Ccsap (Centriole, cilia and spindle-associated protein), Mus musculus

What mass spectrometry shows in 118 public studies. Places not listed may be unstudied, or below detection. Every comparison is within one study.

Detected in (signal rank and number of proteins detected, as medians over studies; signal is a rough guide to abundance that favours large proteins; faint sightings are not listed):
- forebrain excitatory neurons | rank 450 of 4700 (1 study)
- dentate gyrus granule cell layer | rank 700 of 3700 (1 study)
- hippocampal CA pyramidal cell layer | rank 970 of 3800 (1 study)
- dentate gyrus | rank 1100 of 3800 (2 studies, 1100 to 1200)
- cerebral cortex | rank 1700 of 5600 (12 studies, middle half 1600 to 2400)
- striatum | rank 1800 of 5400 (6 studies, 1300 to 3100)
- naive CD4+ T cells | rank 1600 of 4200 (2 studies, 1200 to 2000)
- nucleus accumbens | rank 1100 of 1900 (1 study)
- olfactory bulb | rank 1400 of 3200 (2 studies, 1100 to 1800)
- hippocampus | rank 1700 of 4500 (34 studies, middle half 1500 to 2300)
- brain | rank 2100 of 5600 (26 studies, middle half 1600 to 2300)
- prefrontal cortex | rank 2100 of 5600 (4 studies, 1600 to 2400)
- cortex | rank 2100 of 4200 (3 studies, 1700 to 2500)
- retina | rank 2900 of 6100 (2 studies, 1500 to 4200)
- corpus callosum | rank 2800 of 5100 (2 studies, 2500 to 3100)
- cerebellum | rank 3300 of 6500 (4 studies, 2300 to 4000)
- frontal cortex | rank 2700 of 4200 (1 study)
- thalamus | rank 4100 of 8800 (1 study)
- naive CD8+ T cells | rank 3100 of 4700 (2 studies, 2900 to 3300)
- CD8+ T cells | rank 4000 of 6800 (2 studies, 3900 to 4000)
- hypothalamus | rank 3900 of 6000 (1 study)
- primary neurons | rank 4900 of 9200 (1 study)
- hippocampal neurons | rank 4400 of 7300 (2 studies, 3900 to 5000)
- mast cells | rank 4300 of 6600 (1 study)
- hippocampal graft (Homo sapiens with Mus musculus) | rank 4800 of 7600 (1 study)
- glomerulus | rank 4400 of 6300 (1 study)
- lung | rank 5700 of 9700 (1 study)
- cortical neurons | rank 5500 of 8600 (1 study)

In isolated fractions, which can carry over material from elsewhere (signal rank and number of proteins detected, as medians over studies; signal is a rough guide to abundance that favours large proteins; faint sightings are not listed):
- cerebral cortex, cytosol | rank 1400 of 8200 (1 study)
- hippocampus, cytosol | rank 1500 of 7800 (1 study)

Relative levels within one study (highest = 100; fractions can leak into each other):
- cerebral cortex 100, hippocampus 97, cerebellum 45
- brain 100, liver 15, kidney 13
- brain 100, lung 10
- fractions of neural stem cells: nucleus 100, whole 24, cytosol 23

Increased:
- Myc knockout vs control — splenic follicular B cells from mice, sorted and activated in culture with anti-IgM and IL-4 for 24 h — 1.9-fold (n=3)
- 4 weeks vs 1 week of age — brain of C57BL/6J mice — 11-fold (n=9)

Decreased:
- activated vs naive — primary B cells from mouse lymph nodes — 3.3-fold (n=3)
- LPS and IL-4 (24 h) vs naive — CD19+ B cells sorted from lymph nodes of adult C57BL/6 mice — 3.6-fold (n=3)
- TLR9 ligand added vs none, in wild-type B cells stimulated with anti-IgM and anti-CD40 — splenic CD23+ B cells from mice, purified and stimulated in vitro — 1.7-fold (n=4)
- TLR9 ligand added vs none, in Rock1 knockout B cells stimulated with anti-IgM and anti-CD40 — splenic CD23+ B cells from mice, purified and stimulated in vitro — 1.3-fold (n=4)
- anti-CD40 + IL-4 (40 h) vs naive — B cells purified from lymph nodes of adult C57BL/6 mice — 3-fold (n=3)
- anti-IgM (40 h) vs naive — B cells purified from lymph nodes of adult C57BL/6 mice — quantified only in naive (n=3)
- anti-IgM + anti-CD40 (40 h) vs naive — B cells purified from lymph nodes of adult C57BL/6 mice — quantified only in naive (n=3)
- anti-IgM + anti-CD40 + IL-4 (40 h) vs naive — B cells purified from lymph nodes of adult C57BL/6 mice — quantified only in naive (n=3)
- anti-IgM + IL-4 (40 h) vs naive — B cells purified from lymph nodes of adult C57BL/6 mice — 4.9-fold (n=3)
- Lamp2a knockout vs wild type — cortex and hippocampus of mouse brain — 1.6-fold (n=3)
- CD3/CD28 activation for 24 h vs non-stimulated, empty vector — primary CD4+ T cells from mice transduced with an empty vector — 1.8-fold (n=4)
- CD3/CD28 activation for 48 h vs non-stimulated, empty vector — primary CD4+ T cells from mice transduced with an empty vector — 1.9-fold (n=4)
- CD3/CD28 stimulation for 48 h vs not stimulated, Foxk1 knockout — CD8+ T cells from wild-type mice — 3.8-fold (n=4)
- wild-type C. rodentium-attached cells (6 dpi) vs uninfected — EpCAM+ colonic epithelial cells sorted from distal colon of C57BL/6 mice — 1.4-fold (n=3)
- CRM12 C. rodentium-attached cells (6 dpi) vs uninfected — EpCAM+ colonic epithelial cells sorted from distal colon of C57BL/6 mice — 1.3-fold (n=3)
- IgE and IL-33 vs untreated — cultured primary mouse mast cells — 1.7-fold (n=4)
- IL-4 and IL-33 vs untreated — cultured primary mouse mast cells — 2.2-fold (n=4)
- IgE, IL-4 and IL-33 vs untreated — cultured primary mouse mast cells — 3.2-fold (n=4)

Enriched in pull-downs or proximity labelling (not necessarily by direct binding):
- PKA phospho-substrate antibody pull-down vs IgG control — anti-PKA phospho-substrate (RRXS/T) pull-downs from wild-type mouse brain — quantified only in PKA substrate IP (n=4)

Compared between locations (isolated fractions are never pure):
- kidney vs brain — Mus musculus — 7.7-fold lower (n=2)
- liver vs brain — Mus musculus — 6.5-fold lower (n=2)
- nucleus vs whole cell input — mouse neural stem cells — 4.3-fold higher (n=4)
- nucleus vs cytosol — mouse neural stem cells — 4.4-fold higher (n=4)

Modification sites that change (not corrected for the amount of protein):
- S222 phosphorylation (Q8QZT2): Ybx1 shRNA knockdown vs non-targeting shRNA — mouse Ba/F3 pro-B cells expressing JAK2 V617F — 5.4-fold higher (n=4)
- S222 phosphorylation (Q8QZT2): 4OHT induction of cRAF-ErT2 (2 h) vs non-induced, both with DMSO — Erk1-knockout, Erk2-null mouse embryonic stem cells expressing analogue-sensitive Erk2 Q103A and inducible cRAF-ErT2 — 1.7-fold higher (n=3)